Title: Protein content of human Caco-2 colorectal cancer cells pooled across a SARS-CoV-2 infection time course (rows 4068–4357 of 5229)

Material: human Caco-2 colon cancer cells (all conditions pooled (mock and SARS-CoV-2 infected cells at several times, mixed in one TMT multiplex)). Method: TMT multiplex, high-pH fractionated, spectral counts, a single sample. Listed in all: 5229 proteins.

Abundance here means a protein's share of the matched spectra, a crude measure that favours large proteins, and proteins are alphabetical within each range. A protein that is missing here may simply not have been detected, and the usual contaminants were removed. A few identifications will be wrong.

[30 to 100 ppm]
- ACTR10 – Actin-related protein 10 [Q9NZ32]
- ADCY6 – Adenylate cyclase type 6 [O43306]
- ADIPOR1 – Adiponectin receptor protein 1 [Q96A54]
- AGPAT2 – 1-acyl-sn-glycerol-3-phosphate acyltransferase beta [O15120]
- AGR3 – Anterior gradient protein 3 [Q8TD06]
- ALG11 – GDP-Man:Man(3)GlcNAc(2)-PP-Dol alpha-1,2-mannosyltransferase [Q2TAA5]
- ALG6 – Dolichyl pyrophosphate Man9GlcNAc2 alpha-1,3-glucosyltransferase [Q9Y672]
- ALG9 – Alpha-1,2-mannosyltransferase ALG9 [Q9H6U8]
- ANAPC2 – Anaphase-promoting complex subunit 2 [Q9UJX6]
- ARHGAP21 – Rho GTPase-activating protein 21 [Q5T5U3]
- ARHGAP28 – Rho GTPase-activating protein 28 [Q9P2N2]
- ARHGEF17 – Rho guanine nucleotide exchange factor 17 [Q96PE2]
- ARHGEF5 – Rho guanine nucleotide exchange factor 5 [Q12774]
- ARID1B – AT-rich interactive domain-containing protein 1B [Q8NFD5]
- ARID3B – AT-rich interactive domain-containing protein 3B [Q8IVW6]
- ARK2N – Protein ARK2N [Q96B23]
- ARL6IP1 – ADP-ribosylation factor-like protein 6-interacting protein 1 [Q15041]
- ARPP19 – cAMP-regulated phosphoprotein 19 [P56211]
- ATP2B4 – Plasma membrane calcium-transporting ATPase 4 [P23634]
- ATP6AP2 – Renin receptor [O75787]
- B4GALT4 – Beta-1,4-galactosyltransferase 4 [O60513]
- BACC1 – BPTF-associated chromatin complex component 1 [Q8IXM2]
- BAG1 – BAG family molecular chaperone regulator 1 [Q99933]
- BAZ1A – Bromodomain adjacent to zinc finger domain protein 1A [Q9NRL2]
- BAZ2A – Bromodomain adjacent to zinc finger domain protein 2A [Q9UIF9]
- BICD2 – Protein bicaudal D homolog 2 [Q8TD16]
- BLOC1S1 – Biogenesis of lysosome-related organelles complex 1 subunit 1 [P78537]
- BMP2K – BMP-2-inducible protein kinase [Q9NSY1]
- BST2 – Bone marrow stromal antigen 2 [Q10589]
- C2orf49 – Ashwin [Q9BVC5]
- CAMK1D – Calcium/calmodulin-dependent protein kinase type 1D [Q8IU85]
- CCDC186 – Coiled-coil domain-containing protein 186 [Q7Z3E2]
- CCDC90B – Coiled-coil domain-containing protein 90B, mitochondrial [Q9GZT6]
- CDC42EP1 – Cdc42 effector protein 1 [Q00587]
- CDK13 – Cyclin-dependent kinase 13 [Q14004]
- CDS2 – Phosphatidate cytidylyltransferase 2 [O95674]
- CEP290 – Centrosomal protein of 290 kDa [O15078]
- CFAP20 – Cilia- and flagella-associated protein 20 [Q9Y6A4]
- CGAS – Cyclic GMP-AMP synthase [Q8N884]
- CHEK1 – Serine/threonine-protein kinase Chk1 [O14757]
- CHM – Rab proteins geranylgeranyltransferase component A 1 [P24386]
- CHMP3 – Charged multivesicular body protein 3 [Q9Y3E7]
- CLCC1 – Chloride channel CLIC-like protein 1 [Q96S66]
- COIL – Coilin [P38432]
- COL3A1 – Collagen alpha-1(III) chain [P02461]
- COMMD3 – COMM domain-containing protein 3 [Q9UBI1]
- COMMD7 – COMM domain-containing protein 7 [Q86VX2]
- COQ8A – Atypical kinase COQ8A, mitochondrial [Q8NI60]
- COX14 – Cytochrome c oxidase assembly protein COX14 [Q96I36]
- CPEB4 – Cytoplasmic polyadenylation element-binding protein 4 [Q17RY0]
- CREB1 – Cyclic AMP-responsive element-binding protein 1 [P16220]
- CRIP2 – Cysteine-rich protein 2 [P52943]
- CRYAB – Alpha-crystallin B chain [P02511]
- CSNK1G3 – Casein kinase I isoform gamma-3 [Q9Y6M4]
- CTDP1 – RNA polymerase II subunit A C-terminal domain phosphatase [Q9Y5B0]
- CYTH3 – Cytohesin-3 [O43739]
- DAGLB – Diacylglycerol lipase-beta [Q8NCG7]
- DCAF8 – DDB1- and CUL4-associated factor 8 [Q5TAQ9]
- DCTN6 – Dynactin subunit 6 [O00399]
- DHRS2 – Dehydrogenase/reductase SDR family member 2, mitochondrial [Q13268]
- DHX33 – ATP-dependent RNA helicase DHX33 [Q9H6R0]
- DICER1 – Endoribonuclease Dicer [Q9UPY3]
- DSN1 – Kinetochore-associated protein DSN1 homolog [Q9H410]
- DUSP12 – Dual specificity protein phosphatase 12 [Q9UNI6]
- DUSP9 – Dual specificity protein phosphatase 9 [Q99956]
- EDEM3 – ER degradation-enhancing alpha-mannosidase-like protein 3 [Q9BZQ6]
- EHMT1 – Histone-lysine N-methyltransferase EHMT1 [Q9H9B1]
- EIF4EBP2 – Eukaryotic translation initiation factor 4E-binding protein 2 [Q13542]
- ELMO3 – Engulfment and cell motility protein 3 [Q96BJ8]
- ERLEC1 – Endoplasmic reticulum lectin 1 [Q96DZ1]
- EXOSC1 – Exosome complex component CSL4 [Q9Y3B2]
- FAM83F – Protein FAM83F [Q8NEG4]
- FARS2 – Phenylalanine--tRNA ligase, mitochondrial [O95363]
- FASTKD2 – FAST kinase domain-containing protein 2, mitochondrial [Q9NYY8]
- FMNL1 – Formin-like protein 1 [O95466]
- FTH1 – Ferritin heavy chain [P02794]
- FUT8 – Alpha-(1,6)-fucosyltransferase [Q9BYC5]
- FYCO1 – FYVE and coiled-coil domain-containing protein 1 [Q9BQS8]
- GCC1 – GRIP and coiled-coil domain-containing protein 1 [Q96CN9]
- GGPS1 – Geranylgeranyl pyrophosphate synthase [O95749]
- GID8 – Glucose-induced degradation protein 8 homolog [Q9NWU2]
- GINS2 – DNA replication complex GINS protein PSF2 [Q9Y248]
- GIT1 – ARF GTPase-activating protein GIT1 [Q9Y2X7]
- GIT2 – ARF GTPase-activating protein GIT2 [Q14161]
- GM2A – Ganglioside GM2 activator [P17900]
- GNPDA2 – Glucosamine-6-phosphate deaminase 2 [Q8TDQ7]
- GPALPP1 – GPALPP motifs-containing protein 1 [Q8IXQ4]
- GPATCH4 – G patch domain-containing protein 4 [Q5T3I0]
- GPR107 – Protein GPR107 [Q5VW38]
- GTF2A1 – Transcription initiation factor IIA subunit 1 [P52655]
- GTF2E1 – General transcription factor IIE subunit 1 [P29083]
- GTF2H1 – General transcription factor IIH subunit 1 [P32780]
- GUK1 – Guanylate kinase [Q16774]
- HAUS6 – HAUS augmin-like complex subunit 6 [Q7Z4H7]
- HAX1 – HCLS1-associated protein X-1 [O00165]
- HELZ2 – 3'-5' exoribonuclease HELZ2 [Q9BYK8]
- HIF1AN – Hypoxia-inducible factor 1-alpha inhibitor [Q9NWT6]
- HMCES – Abasic site processing protein HMCES [Q96FZ2]
- HOOK3 – Protein Hook homolog 3 [Q86VS8]
- IMP3 – U3 small nucleolar ribonucleoprotein protein IMP3 [Q9NV31]
- IMPDH1 – Inosine-5'-monophosphate dehydrogenase 1 [P20839]
- IMUP – Immortalization up-regulated protein [Q9GZP8]
- INTS9 – Integrator complex subunit 9 [Q9NV88]
- IPO11 – Importin-11 [Q9UI26]
- IRAK1 – Interleukin-1 receptor-associated kinase 1 [P51617]
- IRF2BPL – Probable E3 ubiquitin-protein ligase IRF2BPL [Q9H1B7]
- ITGB6 – Integrin beta-6 [P18564]
- KANK2 – KN motif and ankyrin repeat domain-containing protein 2 [Q63ZY3]
- KDSR – 3-ketodihydrosphingosine reductase [Q06136]
- KIF15 – Kinesin-like protein KIF15 [Q9NS87]
- KIN – DNA/RNA-binding protein KIN17 [O60870]
- KIRREL1 – Kin of IRRE-like protein 1 [Q96J84]
- KLHL36 – Kelch-like protein 36 [Q8N4N3]
- KMT2D – Histone-lysine N-methyltransferase 2D [O14686]
- KSR1 – Kinase suppressor of Ras 1 [Q8IVT5]
- LAMA4 – Laminin subunit alpha-4 [Q16363]
- LDLR – Low-density lipoprotein receptor [P01130]
- LGALS8 – Galectin-8 [O00214]
- LIMD1 – LIM domain-containing protein 1 [Q9UGP4]
- LLGL1 – Lethal(2) giant larvae protein homolog 1 [Q15334]
- LPCAT4 – Lysophospholipid acyltransferase LPCAT4 [Q643R3]
- LRRC20 – Leucine-rich repeat-containing protein 20 [Q8TCA0]
- LRSAM1 – E3 ubiquitin-protein ligase LRSAM1 [Q6UWE0]
- LRWD1 – Leucine-rich repeat and WD repeat-containing protein 1 [Q9UFC0]
- LXN – Latexin [Q9BS40]
- MAP2K4 – Dual specificity mitogen-activated protein kinase kinase 4 [P45985]
- MBD3 – Methyl-CpG-binding domain protein 3 [O95983]
- MECR – Enoyl-[acyl-carrier-protein] reductase, mitochondrial [Q9BV79]
- MED12 – Mediator of RNA polymerase II transcription subunit 12 [Q93074]
- MED23 – Mediator of RNA polymerase II transcription subunit 23 [Q9ULK4]
- MED4 – Mediator of RNA polymerase II transcription subunit 4 [Q9NPJ6]
- METTL1 – tRNA (guanine-N(7)-)-methyltransferase [Q9UBP6]
- MGAT4B – Alpha-1,3-mannosyl-glycoprotein 4-beta-N-acetylglucosaminyltransferase B [Q9UQ53]
- MICA – MHC class I polypeptide-related sequence A [Q29983]
- MICAL2 – [F-actin]-monooxygenase MICAL2 [O94851]
- MICOS13 – MICOS complex subunit MIC13 [Q5XKP0]
- MIER1 – Mesoderm induction early response protein 1 [Q8N108]
- MINPP1 – Multiple inositol polyphosphate phosphatase 1 [Q9UNW1]
- MLST8 – Target of rapamycin complex subunit LST8 [Q9BVC4]
- MME – Neprilysin [P08473]
- MOCOS – Molybdenum cofactor sulfurase [Q96EN8]
- MPC2 – Mitochondrial pyruvate carrier 2 [O95563]
- MPHOSPH6 – M-phase phosphoprotein 6 [Q99547]
- MPZL1 – Myelin protein zero-like protein 1 [O95297]
- MRPL20 – Large ribosomal subunit protein bL20m [Q9BYC9]
- MRPL27 – Large ribosomal subunit protein bL27m [Q9P0M9]
- MRPS11 – Small ribosomal subunit protein uS11m [P82912]
- MRPS15 – Small ribosomal subunit protein uS15m [P82914]
- MSRB2 – Methionine-R-sulfoxide reductase B2, mitochondrial [Q9Y3D2]
- MT-ATP6 – ATP synthase F(0) complex subunit a [P00846]
- MT-ND5 – NADH-ubiquinone oxidoreductase chain 5 [P03915]
- MTMR6 – Phosphatidylinositol-3,5-bisphosphate 3-phosphatase MTMR6 [Q9Y217]
- MTPAP – Poly(A) RNA polymerase, mitochondrial [Q9NVV4]
- MYO19 – Unconventional myosin-XIX [Q96H55]
- MYO9B – Unconventional myosin-IXb [Q13459]
- NAXD – ATP-dependent (S)-NAD(P)H-hydrate dehydratase [Q8IW45]
- NCOR2 – Nuclear receptor corepressor 2 [Q9Y618]
- NDUFA12 – NADH dehydrogenase [ubiquinone] 1 alpha subcomplex subunit 12 [Q9UI09]
- NDUFB3 – NADH dehydrogenase [ubiquinone] 1 beta subcomplex subunit 3 [O43676]
- NDUFB8 – NADH dehydrogenase [ubiquinone] 1 beta subcomplex subunit 8, mitochondrial [O95169]
- NDUFS5 – NADH dehydrogenase [ubiquinone] iron-sulfur protein 5 [O43920]
- NDUFV3 – NADH dehydrogenase [ubiquinone] flavoprotein 3, mitochondrial [P56181]
- NEXN – Nexilin [Q0ZGT2]
- NHEJ1 – Non-homologous end-joining factor 1 [Q9H9Q4]
- NPM3 – Nucleoplasmin-3 [O75607]
- NRBP1 – Nuclear receptor-binding protein [Q9UHY1]
- NSA2 – Ribosome biogenesis protein NSA2 homolog [O95478]
- NUB1 – NEDD8 ultimate buster 1 [Q9Y5A7]
- NUBP1 – Cytosolic Fe-S cluster assembly factor NUBP1 [P53384]
- NUDT12 – NAD-capped RNA hydrolase NUDT12 [Q9BQG2]
- ODR4 – Protein odr-4 homolog [Q5SWX8]
- OSBPL11 – Oxysterol-binding protein-related protein 11 [Q9BXB4]
- PANK1 – Pantothenate kinase 1 [Q8TE04]
- PARG – Poly(ADP-ribose) glycohydrolase [Q86W56]
- PCDH7 – Protocadherin-7 [O60245]
- PDXP – Chronophin [Q96GD0]
- PEX6 – Peroxisomal ATPase PEX6 [Q13608]
- PI4KB – Phosphatidylinositol 4-kinase beta [Q9UBF8]
- PIEZO1 – Piezo-type mechanosensitive ion channel component 1 [Q92508]
- PIK3C3 – Phosphatidylinositol 3-kinase catalytic subunit type 3 [Q8NEB9]
- PIN1 – Peptidyl-prolyl cis-trans isomerase NIMA-interacting 1 [Q13526]
- PKN1 – Serine/threonine-protein kinase N1 [Q16512]
- PLA2G15 – Lysosomal phospholipase A and acyltransferase [Q8NCC3]
- PLEK2 – Pleckstrin-2 [Q9NYT0]
- PLGRKT – Plasminogen receptor (KT) [Q9HBL7]
- PLK1 – Serine/threonine-protein kinase PLK1 [P53350]
- POFUT2 – GDP-fucose protein O-fucosyltransferase 2 [Q9Y2G5]
- POLA2 – DNA polymerase alpha subunit B [Q14181]
- POLR1F – DNA-directed RNA polymerase I subunit RPA43 [Q3B726]
- POLR2D – DNA-directed RNA polymerase II subunit RPB4 [O15514]
- POLR3A – DNA-directed RNA polymerase III subunit RPC1 [O14802]
- POU2F1 – POU domain, class 2, transcription factor 1 [P14859]
- PPP1R21 – Protein phosphatase 1 regulatory subunit 21 [Q6ZMI0]
- PPP1R3G – Protein phosphatase 1 regulatory subunit 3G [B7ZBB8]
- PPP2CA – Serine/threonine-protein phosphatase 2A catalytic subunit alpha isoform [P67775]
- PRCC – Proline-rich protein PRCC [Q92733]
- PRIM1 – DNA primase small subunit [P49642]
- PRKCI – Protein kinase C iota type [P41743]
- PRSS8 – Prostasin [Q16651]
- PRUNE1 – Exopolyphosphatase PRUNE1 [Q86TP1]
- PRXL2B – Prostamide/prostaglandin F synthase [Q8TBF2]
- PSMB8 – Proteasome subunit beta type-8 [P28062]
- PTDSS1 – Phosphatidylserine synthase 1 [P48651]
- PTP4A1 – Protein tyrosine phosphatase type IVA 1 [Q93096]
- PTTG1IP – Pituitary tumor-transforming gene 1 protein-interacting protein [P53801]
- RAB23 – Ras-related protein Rab-23 [Q9ULC3]
- RAB24 – Ras-related protein Rab-24 [Q969Q5]
- RAB34 – Ras-related protein Rab-34 [Q9BZG1]
- RABEP1 – Rab GTPase-binding effector protein 1 [Q15276]
- RABEPK – Rab9 effector protein with kelch motifs [Q7Z6M1]
- RAI1 – Retinoic acid-induced protein 1 [Q7Z5J4]
- RALGAPA1 – Ral GTPase-activating protein subunit alpha-1 [Q6GYQ0]
- RALGAPB – Ral GTPase-activating protein subunit beta [Q86X10]
- RBMS1 – RNA-binding motif, single-stranded-interacting protein 1 [P29558]
- RDH13 – Retinol dehydrogenase 13 [Q8NBN7]
- REEP3 – Receptor expression-enhancing protein 3 [Q6NUK4]
- REL – Proto-oncogene c-Rel [Q04864]
- RING1 – E3 ubiquitin-protein ligase RING1 [Q06587]
- RNF121 – E3 ubiquitin ligase RNF121 [Q9H920]
- RNF149 – E3 ubiquitin-protein ligase RNF149 [Q8NC42]
- RPLP1 – Large ribosomal subunit protein P1 [P05386]
- RPP40 – Ribonuclease P protein subunit p40 [O75818]
- RPRD1A – Regulation of nuclear pre-mRNA domain-containing protein 1A [Q96P16]
- RPS6KA4 – Ribosomal protein S6 kinase alpha-4 [O75676]
- S100P – Protein S100-P [P25815]
- SEPSECS – O-phosphoseryl-tRNA(Sec) selenium transferase [Q9HD40]
- SFXN5 – Sideroflexin-5 [Q8TD22]
- SGK2 – Serine/threonine-protein kinase Sgk2 [Q9HBY8]
- SH3BP1 – SH3 domain-binding protein 1 [Q9Y3L3]
- SIRT5 – NAD-dependent protein deacylase sirtuin-5, mitochondrial [Q9NXA8]
- SLC20A2 – Sodium-dependent phosphate transporter 2 [Q08357]
- SLC30A7 – Zinc transporter 7 [Q8NEW0]
- SMAD3 – Mothers against decapentaplegic homolog 3 [P84022]
- SMG5 – Nonsense-mediated mRNA decay factor SMG5 [Q9UPR3]
- SNUPN – Snurportin-1 [O95149]
- SOAT1 – Sterol O-acyltransferase 1 [P35610]
- SPART – Spartin [Q8N0X7]
- SPEN – Msx2-interacting protein [Q96T58]
- SS18L1 – Calcium-responsive transactivator [O75177]
- ST6GAL1 – Beta-galactoside alpha-2,6-sialyltransferase 1 [P15907]
- STEAP1 – STEAP1 protein [Q9UHE8]
- STK25 – Serine/threonine-protein kinase 25 [O00506]
- TANK – TRAF family member-associated NF-kappa-B activator [Q92844]
- TASOR – Protein TASOR [Q9UK61]
- TEFM – Transcription elongation factor, mitochondrial [Q96QE5]
- TENT4B – Terminal nucleotidyltransferase 4B [Q8NDF8]
- TEP1 – Telomerase protein component 1 [Q99973]
- TGFBRAP1 – Transforming growth factor-beta receptor-associated protein 1 [Q8WUH2]
- TIMM10 – Mitochondrial import inner membrane translocase subunit Tim10 [P62072]
- TIMM9 – Mitochondrial import inner membrane translocase subunit Tim9 [Q9Y5J7]
- TMEM120A – Transmembrane protein 120A [Q9BXJ8]
- TMEM41A – Transmembrane protein 41A [Q96HV5]
- TMTC3 – Protein O-mannosyl-transferase TMTC3 [Q6ZXV5]
- TNFAIP2 – Tumor necrosis factor alpha-induced protein 2 [Q03169]
- TPM2 – Tropomyosin beta chain [P07951]
- TRAM2 – Translocating chain-associated membrane protein 2 [Q15035]
- TRAPPC2L – Trafficking protein particle complex subunit 2-like protein [Q9UL33]
- TRIM3 – Tripartite motif-containing protein 3 [O75382]
- TRMT2A – tRNA (uracil-5-)-methyltransferase homolog A [Q8IZ69]
- TSEN34 – tRNA-splicing endonuclease subunit Sen34 [Q9BSV6]
- TSPAN6 – Tetraspanin-6 [O43657]
- TTC4 – Tetratricopeptide repeat protein 4 [O95801]
- TTC9C – Tetratricopeptide repeat protein 9C [Q8N5M4]
- UBE2A – Ubiquitin-conjugating enzyme E2 A [P49459]
- UBE2D1 – Ubiquitin-conjugating enzyme E2 D1 [P51668]
- UBE2T – Ubiquitin-conjugating enzyme E2 T [Q9NPD8]
- UBR7 – Putative E3 ubiquitin-protein ligase UBR7 [Q8N806]
- UFM1 – Ubiquitin-fold modifier 1 [P61960]
- UGT2B7 – UDP-glucuronosyltransferase 2B7 [P16662]
- UNC119B – Protein unc-119 homolog B [A6NIH7]
- UQCC1 – Ubiquinol-cytochrome c reductase complex assembly factor 1 [Q9NVA1]
- URB2 – Unhealthy ribosome biogenesis protein 2 homolog [Q14146]
- USP19 – Ubiquitin carboxyl-terminal hydrolase 19 [O94966]
- USP28 – Ubiquitin carboxyl-terminal hydrolase 28 [Q96RU2]
- USP34 – Ubiquitin carboxyl-terminal hydrolase 34 [Q70CQ2]
- UTP3 – Something about silencing protein 10 [Q9NQZ2]
- VCPIP1 – Deubiquitinating protein VCPIP1 [Q96JH7]
- VKORC1 – Vitamin K epoxide reductase complex subunit 1 [Q9BQB6]
- VPS8 – Vacuolar protein sorting-associated protein 8 homolog [Q8N3P4]
- WAC – WW domain-containing adapter protein with coiled-coil [Q9BTA9]
- WARS2 – Tryptophan--tRNA ligase, mitochondrial [Q9UGM6]
- WDR4 – tRNA (guanine-N(7)-)-methyltransferase non-catalytic subunit WDR4 [P57081]
- WDR48 – WD repeat-containing protein 48 [Q8TAF3]
- WDR6 – tRNA (34-2'-O)-methyltransferase regulator WDR6 [Q9NNW5]
- WIZ – Protein Wiz [O95785]
- YIPF3 – Protein YIPF3 [Q9GZM5]
- YIPF6 – Protein YIPF6 [Q96EC8]
- ZFC3H1 – Zinc finger C3H1 domain-containing protein [O60293]
- ZFP91 – E3 ubiquitin-protein ligase ZFP91 [Q96JP5]
- ZFYVE16 – Zinc finger FYVE domain-containing protein 16 [Q7Z3T8]